# BAK1 – Uncharacterized protein in Gallus gallus

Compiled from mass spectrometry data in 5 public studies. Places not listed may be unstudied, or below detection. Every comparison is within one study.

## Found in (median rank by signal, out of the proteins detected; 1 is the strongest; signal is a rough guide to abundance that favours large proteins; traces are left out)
* chondrogenic micromass culture — no. 1700 of 5900 (1 study)
* midbrain — no. 2000 of 5800 (1 study)
* embryonic fibroblasts — no. 1500 of 2300 (1 study)
* DT40 cells — no. 3500 of 6100 (1 study)

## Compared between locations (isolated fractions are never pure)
* Gallus gallus embryo cells | migrasomes (trypsin) vs cell body | 1.9× higher (n=2)